Danio rerio capn2l – Calpain 2, (m/II) large subunit,-like [Q6DFZ8]

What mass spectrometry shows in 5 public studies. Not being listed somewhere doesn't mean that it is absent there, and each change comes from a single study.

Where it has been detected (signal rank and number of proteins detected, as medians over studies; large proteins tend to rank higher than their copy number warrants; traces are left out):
larva; no. 880 of 6000 (1 study)
sperm; no. 920 of 4700 (1 study)
embryo; no. 1900 of 5700 (2 studies, 1500 to 2400)
larval trunk; no. 2200 of 5700 (1 study)